# ltaS2 Lipoteichoic acid synthase 2 in Bacillus subtilis

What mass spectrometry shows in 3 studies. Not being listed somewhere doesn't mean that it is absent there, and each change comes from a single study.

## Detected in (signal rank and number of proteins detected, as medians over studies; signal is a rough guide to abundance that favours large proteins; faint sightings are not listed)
* cultured cells | no. 1000 of 1700 (3 studies, 990 to 1200)

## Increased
* Bacillus subtilis 168 cells grown in LB | ymcA deletion vs wild type, late exponential phase | 1.8× (n=4)

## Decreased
* Bacillus subtilis PY79 wild-type cells | 3% ethanol (60 min) vs untreated | 8.7× (n=3)
* Bacillus subtilis PY79 cells with clean deletion of rsbRA-rsbS and all other stressosome components | 3% ethanol (60 min) vs untreated, in stressosome deletion strain | 11× (n=3)
* Bacillus subtilis PY79 cells with stop codons in rsbRA and rsbS and deletion of other stressosome components | 3% ethanol (60 min) vs untreated, in rsbRA/rsbS stop-codon strain | 22× (n=3)
* Bacillus subtilis cultures grown in LB medium at 37 °C | 60 min at 54 °C vs before heat shock, wild type | 4.1× (n=3)
* Bacillus subtilis cultures grown in LB medium at 37 °C | 60 min at 54 °C vs before heat shock, ymcA deletion | 3.5× (n=3)